Farnesyl pyrophosphate synthase (FDPS) in Bos taurus

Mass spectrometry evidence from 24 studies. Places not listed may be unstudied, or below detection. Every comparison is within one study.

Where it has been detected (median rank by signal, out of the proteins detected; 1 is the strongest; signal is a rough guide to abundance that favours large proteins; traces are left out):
cumulus cells; rank 260 of 2100 (1 study)
corpus luteum; rank 230 of 1700 (1 study)
liver; rank 180 of 720 (1 study)
oocytes; rank 220 of 700 (2 studies, 160 to 280)
myoblasts; rank 620 of 4800 (1 study)
embryo; rank 380 of 1700 (1 study)
4-6 cell embryo; rank 380 of 1600 (1 study)
8-12 cell embryo; rank 400 of 1600 (1 study)
MDBK cells; rank 630 of 3100 (1 study)
sperm; rank 480 of 1700 (3 studies, 460 to 870)
MDBK cells (Bos taurus with Caprine alphaherpesvirus 1); rank 740 of 3100 (1 study)
testis; rank 940 of 4400 (1 study)
vitreous humor; rank 530 of 1200 (1 study)
rumen epithelium; rank 1000 of 3000 (1 study)
skeletal muscle; rank 570 of 940 (1 study)
blastocyst; rank 990 of 2200 (2 studies, 810 to 1200)
anterior pituitary; rank 1400 of 3800 (1 study)
submandibular gland; rank 1300 of 3100 (1 study)
kidney; rank 2000 of 5200 (1 study)
granulosa cells; rank 2000 of 4100 (1 study)
arcuate nucleus; rank 2300 of 4300 (1 study)

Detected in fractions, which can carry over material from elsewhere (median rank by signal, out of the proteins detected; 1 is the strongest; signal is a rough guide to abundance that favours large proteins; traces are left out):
uterine fluid, extracellular vesicles; rank 560 of 2100 (1 study)

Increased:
small extracellular vesicles isolated by ultracentrifugation from foetal bovine serum; heat inactivation after EV depletion vs no heat inactivation: 2.3x (n=3)